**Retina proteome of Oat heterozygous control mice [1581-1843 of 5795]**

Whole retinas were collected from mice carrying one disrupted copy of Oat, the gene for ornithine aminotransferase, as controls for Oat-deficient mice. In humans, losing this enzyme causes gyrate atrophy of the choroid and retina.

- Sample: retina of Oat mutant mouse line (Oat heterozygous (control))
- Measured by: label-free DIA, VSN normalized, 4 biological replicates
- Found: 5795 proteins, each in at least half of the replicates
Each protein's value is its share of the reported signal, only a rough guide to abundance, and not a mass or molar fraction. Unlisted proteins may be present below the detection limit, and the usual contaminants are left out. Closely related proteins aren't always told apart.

| gene name | protein | amount (ppm) |
| --- | --- | --- |
| Gucy2e | Retinal guanylyl cyclase 1 | 88 |
| Smap1 | Stromal membrane-associated protein 1 | 88 |
| Osbpl2 | Oxysterol-binding protein-related protein 2 | 88 |
| Vps29 | Vacuolar protein sorting-associated protein 29 | 88 |
| Kyat1 | Kynurenine--oxoglutarate transaminase 1 | 88 |
| Plrg1 | Pleiotropic regulator 1 | 88 |
| Ppil1 | Peptidyl-prolyl cis-trans isomerase-like 1 | 88 |
| Eif5 | Eukaryotic translation initiation factor 5 | 87 |
| Stxbp2 | Syntaxin-binding protein 2 | 87 |
| Ak3 | GTP:AMP phosphotransferase AK3, mitochondrial | 87 |
| Adk | Adenosine kinase | 87 |
| Pfdn1 | Prefoldin subunit 1 | 87 |
| H1-0 | Histone H1.0 | 87 |
| Fam114a2 | Protein FAM114A2 | 87 |
| Crnkl1 | Crooked neck-like protein 1 | 87 |
| Osgep | tRNA N6-adenosine threonylcarbamoyltransferase | 87 |
| Nampt | Nicotinamide phosphoribosyltransferase | 87 |
| Prpf3 | U4/U6 small nuclear ribonucleoprotein Prp3 | 87 |
| Paip1 | Polyadenylate-binding protein-interacting protein 1 | 87 |
| Hspa14 | Heat shock 70 kDa protein 14 | 87 |
| Bcas2 | Pre-mRNA-splicing factor SPF27 | 86 |
| Samd7 | Sterile alpha motif domain-containing protein 7 | 86 |
| Cngb1 | Cyclic nucleotide-gated channel beta-1 | 86 |
| Msh6 | DNA mismatch repair protein Msh6 | 86 |
| Src | Proto-oncogene tyrosine-protein kinase Src | 86 |
| Scfd1 | Sec1 family domain-containing protein 1 | 86 |
| Tm9sf2 | Transmembrane 9 superfamily member 2 | 86 |
| Rbm17 | Splicing factor 45 | 86 |
| Ap5z1 | AP-5 complex subunit zeta-1 | 86 |
| Rps6ka2 | Ribosomal protein S6 kinase alpha-2 | 86 |
| Ube2m | NEDD8-conjugating enzyme Ubc12 | 86 |
| Neo1 | Neogenin | 85 |
| Pfdn5 | Prefoldin subunit 5 | 85 |
| Tmed7 | Transmembrane p24-trafficking protein 7 | 85 |
| Efhd2 | EF-hand domain-containing protein D2 | 85 |
| Uba6 | Ubiquitin-like modifier-activating enzyme 6 | 85 |
| Gaa | Lysosomal alpha-glucosidase | 85 |
| Ube4b | Ubiquitin conjugation factor E4 B | 85 |
| Syngr3 | Synaptogyrin-3 | 85 |
| Fam162a | Protein FAM162A | 85 |
| Urod | Uroporphyrinogen decarboxylase | 84 |
| Mgst3 | Glutathione S-transferase 3, mitochondrial | 84 |
| Acss2 | Acetyl-coenzyme A synthetase, cytoplasmic | 84 |
| Ttr | Transthyretin | 84 |
| Acadl | Long-chain specific acyl-CoA dehydrogenase, mitochondrial | 84 |
| Dnajc2 | DnaJ homolog subfamily C member 2 | 84 |
| Acy1 | Aminoacylase-1 | 84 |
| Cab39l | Calcium-binding protein 39-like | 83 |
| Atrx | Transcriptional regulator ATRX | 83 |
| Pitpnm3 | Membrane-associated phosphatidylinositol transfer protein 3 | 83 |
| Emd | Emerin | 83 |
| Cpe | Carboxypeptidase E | 83 |
| Rnpep | Aminopeptidase B | 83 |
| Aldh3a2 | Aldehyde dehydrogenase family 3 member A2 | 83 |
| Rab21 | Ras-related protein Rab-21 | 83 |
| Gtf3c1 | General transcription factor 3C polypeptide 1 | 83 |
| Ppil4 | Peptidyl-prolyl cis-trans isomerase-like 4 | 83 |
| Acaa1a | 3-ketoacyl-CoA thiolase A, peroxisomal | 83 |
| Nup62 | Nuclear pore glycoprotein p62 | 83 |
| Tnc | Tenascin | 83 |
| Cyb5b | Cytochrome b5 type B | 82 |
| Akap9 | A-kinase anchor protein 9 | 82 |
| Tmem33 | Transmembrane protein 33 | 82 |
| Mpc2 | Mitochondrial pyruvate carrier 2 | 82 |
| Ints3 | Integrator complex subunit 3 | 82 |
| Amer2 | APC membrane recruitment protein 2 | 82 |
| Aprt | Adenine phosphoribosyltransferase | 82 |
| Cul1 | Cullin-1 | 82 |
| Faf2 | FAS-associated factor 2 | 82 |
| Atg3 | Ubiquitin-like-conjugating enzyme ATG3 | 82 |
| Elp2 | Elongator complex protein 2 | 82 |
| Agk | Acylglycerol kinase, mitochondrial | 82 |
| Cep170 | Centrosomal protein of 170 kDa | 82 |
| Vps36 | Vacuolar protein-sorting-associated protein 36 | 82 |
| Gar1 | H/ACA ribonucleoprotein complex subunit 1 | 82 |
| Hmox2 | Heme oxygenase 2 | 82 |
| Mdm1 | Nuclear protein MDM1 | 82 |
| Rps15 | Small ribosomal subunit protein uS19 | 81 |
| Vps11 | Vacuolar protein sorting-associated protein 11 homolog | 81 |
| Gbf1 | Golgi-specific brefeldin A-resistance guanine nucleotide exchange factor 1 | 81 |
| Ppp4r3a | Serine/threonine-protein phosphatase 4 regulatory subunit 3A | 81 |
| Pcca | Propionyl-CoA carboxylase alpha chain, mitochondrial | 81 |
| Prpf4 | U4/U6 small nuclear ribonucleoprotein Prp4 | 81 |
| Tbcd | Tubulin-specific chaperone D | 81 |
| Scrn2 | Secernin-2 | 81 |
| Cth | Cystathionine gamma-lyase | 81 |
| Wdr44 | WD repeat-containing protein 44 | 80 |
| Banf1 | Barrier-to-autointegration factor | 80 |
| Cd2bp2 | CD2 antigen cytoplasmic tail-binding protein 2 | 80 |
| Bcl2l13 | Bcl-2-like protein 13 | 80 |
| Eml5 | Echinoderm microtubule-associated protein-like 5 | 80 |
| Kdm3b | Lysine-specific demethylase 3B | 80 |
| Rbm15 | RNA-binding protein 15 | 80 |
| Pcbd1 | Pterin-4-alpha-carbinolamine dehydratase | 80 |
| Tmem43 | Transmembrane protein 43 | 80 |
| Lrrc40 | Leucine-rich repeat-containing protein 40 | 80 |
| Itsn1 | Intersectin-1 | 80 |
| Luc7l | Putative RNA-binding protein Luc7-like 1 | 80 |
| Chmp4b | Charged multivesicular body protein 4b | 79 |
| Rph3a | Rabphilin-3A | 79 |
| Sri | Sorcin | 79 |
| Lsm2 | U6 snRNA-associated Sm-like protein LSm2 | 79 |
| Nudt5 | ADP-sugar pyrophosphatase | 79 |
| Cfap20 | Cilia- and flagella-associated protein 20 | 79 |
| Wdr37 | WD repeat-containing protein 37 | 79 |
| Eml6 | Echinoderm microtubule-associated protein-like 6 | 79 |
| Cnot9 | CCR4-NOT transcription complex subunit 9 | 79 |
| Sdhc | Succinate dehydrogenase cytochrome b560 subunit, mitochondrial | 79 |
| Tollip | Toll-interacting protein | 79 |
| Ndufb6 | NADH dehydrogenase [ubiquinone] 1 beta subcomplex subunit 6 | 78 |
| Mef2d | Myocyte-specific enhancer factor 2D | 78 |
| Cpsf3 | Cleavage and polyadenylation specificity factor subunit 3 | 78 |
| Stam | Signal transducing adapter molecule 1 | 78 |
| Ephx2 | Bifunctional epoxide hydrolase 2 | 78 |
| Rbbp7 | Histone-binding protein RBBP7 | 78 |
| Rpl35 | Large ribosomal subunit protein uL29 | 78 |
| Srp54 | Signal recognition particle subunit SRP54 | 78 |
| Hmgcs1 | Hydroxymethylglutaryl-CoA synthase, cytoplasmic | 78 |
| Lrrfip2 | Leucine-rich repeat flightless-interacting protein 2 | 78 |
| Mtcl3 | Microtubule cross-linking factor 3 | 78 |
| Syne2 | Nesprin-2 | 78 |
| Myl1 | Myosin light chain 1/3, skeletal muscle isoform | 78 |
| Acbd3 | Golgi resident protein GCP60 | 77 |
| Gorasp2 | Golgi reassembly-stacking protein 2 | 77 |
| Add2 | Beta-adducin | 77 |
| Pigs | GPI-anchor transamidase component PIGS | 77 |
| Fkbp5 | Peptidyl-prolyl cis-trans isomerase FKBP5 | 77 |
| Gtf2f2 | General transcription factor IIF subunit 2 | 77 |
| Pepd | Xaa-Pro dipeptidase | 77 |
| Usp39 | Ubiquitin carboxyl-terminal hydrolase 39 | 76 |
| Mpdu1 | Mannose-P-dolichol utilization defect 1 protein | 76 |
| Cspg5 | Chondroitin sulfate proteoglycan 5 | 76 |
| Trmt112 | Multifunctional methyltransferase subunit TRM112-like protein | 76 |
| Vps28 | Vacuolar protein sorting-associated protein 28 homolog | 76 |
| Timm44 | Mitochondrial import inner membrane translocase subunit TIM44 | 76 |
| Septin9 | Septin-9 | 76 |
| Ints5 | Integrator complex subunit 5 | 76 |
| Larp7 | La-related protein 7 | 76 |
| Rab6b | Ras-related protein Rab-6B | 76 |
| Stk39 | STE20/SPS1-related proline-alanine-rich protein kinase | 76 |
| Tm9sf4 | Transmembrane 9 superfamily member 4 | 76 |
| Wbp2 | WW domain-binding protein 2 | 76 |
| Idi1 | Isopentenyl-diphosphate Delta-isomerase 1 | 76 |
| Gnaz | Guanine nucleotide-binding protein G(z) subunit alpha | 76 |
| Naa25 | N-alpha-acetyltransferase 25, NatB auxiliary subunit | 76 |
| Strn4 | Striatin-4 | 76 |
| Rpa1 | Replication protein A 70 kDa DNA-binding subunit | 76 |
| Ik | Protein Red | 76 |
| Lsm6 | U6 snRNA-associated Sm-like protein LSm6 | 75 |
| Tor1a | Torsin-1A | 75 |
| Galk2 | N-acetylgalactosamine kinase | 75 |
| Snrpa | U1 small nuclear ribonucleoprotein A | 75 |
| Mab21l1 | Putative nucleotidyltransferase MAB21L1 | 75 |
| Cul4b | Cullin-4B | 75 |
| Uqcrq | Cytochrome b-c1 complex subunit 8 | 75 |
| Slc44a3 | Choline transporter-like protein 3 | 75 |
| Stxbp5 | Syntaxin-binding protein 5 | 75 |
| Mapre2 | Microtubule-associated protein RP/EB family member 2 | 75 |
| Pdlim5 | PDZ and LIM domain protein 5 | 75 |
| Naga | Alpha-N-acetylgalactosaminidase | 74 |
| Ufc1 | Ubiquitin-fold modifier-conjugating enzyme 1 | 74 |
| Cplx3 | Complexin-3 | 74 |
| Lmna | Prelamin-A/C | 74 |
| Cnga1 | Cyclic nucleotide-gated channel alpha-1 | 74 |
| Tab1 | TGF-beta-activated kinase 1 and MAP3K7-binding protein 1 | 74 |
| Coro1a | Coronin-1A | 74 |
| Dhdh | Trans-1,2-dihydrobenzene-1,2-diol dehydrogenase | 74 |
| Nptn | Neuroplastin | 74 |
| Klc3 | Kinesin light chain 3 | 74 |
| Camk2b | Calcium/calmodulin-dependent protein kinase type II subunit beta | 74 |
| Rabggta | Geranylgeranyl transferase type-2 subunit alpha | 74 |
| Vma21 | Vacuolar ATPase assembly integral membrane protein Vma21 | 74 |
| Nenf | Neudesin | 74 |
| Bag5 | BAG family molecular chaperone regulator 5 | 74 |
| Msh2 | DNA mismatch repair protein Msh2 | 73 |
| Polr3f | DNA-directed RNA polymerase III subunit RPC6 | 73 |
| Ado | 2-aminoethanethiol dioxygenase | 73 |
| Ggt7 | Glutathione hydrolase 7 | 73 |
| Ubqln1 | Ubiquilin-1 | 73 |
| Srsf4 | Serine/arginine-rich splicing factor 4 | 73 |
| Klc4 | Kinesin light chain 4 | 73 |
| Srpk2 | SRSF protein kinase 2 | 73 |
| Gspt1 | Eukaryotic peptide chain release factor GTP-binding subunit ERF3A | 73 |
| Fxr2 | RNA-binding protein FXR2 | 73 |
| Capn2 | Calpain-2 catalytic subunit | 73 |
| Tbca | Tubulin-specific chaperone A | 72 |
| Casp3 | Caspase-3 | 72 |
| Gstm7 | Glutathione S-transferase Mu 7 | 72 |
| Vps4b | Vacuolar protein sorting-associated protein 4B | 72 |
| Irgq | Immunity-related GTPase family Q protein | 72 |
| Ncstn | Nicastrin | 72 |
| Hectd4 | HECT domain E3 ubiquitin protein ligase 4 | 72 |
| Pmel | Melanocyte protein PMEL | 72 |
| Gatd1 | Glutamine amidotransferase-like class 1 domain-containing protein 1 | 72 |
| Hdac1 | Histone deacetylase 1 | 72 |
| Pelp1 | Proline-, glutamic acid- and leucine-rich protein 1 | 72 |
| Tcof1 | Treacle protein | 72 |
| Vps45 | Vacuolar protein sorting-associated protein 45 | 71 |
| Ndufc2 | NADH dehydrogenase [ubiquinone] 1 subunit C2 | 71 |
| Rp1l1 | Retinitis pigmentosa 1-like 1 protein | 71 |
| Kif21b | Kinesin-like protein KIF21B | 71 |
| Srsf11 | Serine/arginine-rich-splicing factor 11 | 71 |
| Rnf40 | E3 ubiquitin-protein ligase BRE1B | 71 |
| Septin6 | Septin-6 | 71 |
| Papss1 | Bifunctional 3'-phosphoadenosine 5'-phosphosulfate synthase 1 | 71 |
| Mien1 | Migration and invasion enhancer 1 | 71 |
| Cul2 | Cullin-2 | 71 |
| Mlf2 | Myeloid leukemia factor 2 | 71 |
| Get4 | Golgi to ER traffic protein 4 homolog | 71 |
| Sorbs2 | Sorbin and SH3 domain-containing protein 2 | 71 |
| Rogdi | Protein rogdi homolog | 71 |
| Lsm8 | U6 snRNA-associated Sm-like protein LSm8 | 70 |
| Ate1 | Arginyl-tRNA--protein transferase 1 | 70 |
| Fundc2 | FUN14 domain-containing protein 2 | 70 |
| Nudt2 | Bis(5'-nucleosyl)-tetraphosphatase [asymmetrical] | 70 |
| Cstb | Cystatin-B | 70 |
| Vps4a | Vacuolar protein sorting-associated protein 4A | 70 |
| Atp6ap1 | V-type proton ATPase subunit S1 | 70 |
| Cpt2 | Carnitine O-palmitoyltransferase 2, mitochondrial | 70 |
| Rbm6 | RNA-binding motif protein 6 | 70 |
| Nploc4 | Nuclear protein localization protein 4 homolog | 70 |
| Gyg1 | Glycogenin-1 | 70 |
| Anxa2 | Annexin A2 | 70 |
| Stx6 | Syntaxin-6 | 70 |
| Pcyt1a | Choline-phosphate cytidylyltransferase A | 70 |
| Acox1 | Peroxisomal acyl-coenzyme A oxidase 1 | 70 |
| Prkar1b | cAMP-dependent protein kinase type I-beta regulatory subunit | 70 |
| Prkg1 | cGMP-dependent protein kinase 1 | 70 |
| Gdpgp1 | GDP-D-glucose phosphorylase 1 | 70 |
| Ppm1h | Protein phosphatase 1H | 70 |
| Hck | Tyrosine-protein kinase HCK | 69 |
| Rnf20 | E3 ubiquitin-protein ligase BRE1A | 69 |
| Gnai1 | Guanine nucleotide-binding protein G(i) subunit alpha-1 | 69 |
| Grb2 | Growth factor receptor-bound protein 2 | 69 |
| Arfip2 | Arfaptin-2 | 69 |
| Slc30a9 | Proton-coupled zinc antiporter SLC30A9, mitochondrial | 69 |
| Hdgfl2 | Hepatoma-derived growth factor-related protein 2 | 69 |
| Sirt2 | NAD-dependent protein deacetylase sirtuin-2 | 69 |
| Fam120c | Constitutive coactivator of PPAR-gamma-like protein 2 | 69 |
| Tmem14c | Transmembrane protein 14C | 69 |
| Fmr1 | Fragile X messenger ribonucleoprotein 1 | 69 |
| Pcm1 | Pericentriolar material 1 protein | 69 |
| Map2k6 | Dual specificity mitogen-activated protein kinase kinase 6 | 68 |
| Ntm | Neurotrimin | 68 |
| Picalm | Phosphatidylinositol-binding clathrin assembly protein | 68 |
| Rsl1d1 | Ribosomal L1 domain-containing protein 1 | 68 |
| Pbdc1 | Protein PBDC1 | 68 |
| Sgtb | Small glutamine-rich tetratricopeptide repeat-containing protein beta | 68 |
| Igf2bp1 | Insulin-like growth factor 2 mRNA-binding protein 1 | 68 |
| Prp4k | Serine/threonine-protein kinase PRP4 homolog | 68 |
| Tlcd3b | Ceramide synthase | 68 |
| Ptprz1 | Receptor-type tyrosine-protein phosphatase zeta | 68 |
| Itgav | Integrin alpha-V | 68 |
| U2af1 | Splicing factor U2AF 35 kDa subunit | 68 |
| Ndufa12 | NADH dehydrogenase [ubiquinone] 1 alpha subcomplex subunit 12 | 68 |
| Smap | Small acidic protein | 68 |
| Sms | Spermine synthase | 68 |
| Kifbp | KIF-binding protein | 67 |
| Rps26 | Small ribosomal subunit protein eS26 | 67 |
| Chtop | Chromatin target of PRMT1 protein | 67 |
| Dpp6 | A-type potassium channel modulatory protein DPP6 | 67 |
| Hook3 | Protein Hook homolog 3 | 67 |
| Ndufb8 | NADH dehydrogenase [ubiquinone] 1 beta subcomplex subunit 8, mitochondrial | 67 |